## Chaetomium thermophilum CTHT_0048650 Uncharacterized protein

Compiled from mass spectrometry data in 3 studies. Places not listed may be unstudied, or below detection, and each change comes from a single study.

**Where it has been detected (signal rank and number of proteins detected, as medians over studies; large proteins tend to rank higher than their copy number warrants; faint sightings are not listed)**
- cultured cells: rank 1000 of 5000 (1 study)
- mycelium: rank 1200 of 3700 (1 study)

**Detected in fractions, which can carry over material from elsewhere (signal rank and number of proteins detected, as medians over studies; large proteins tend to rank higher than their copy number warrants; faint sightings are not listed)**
- cultured cells, high-molecular-weight SEC fractions: rank 620 of 3000 (1 study)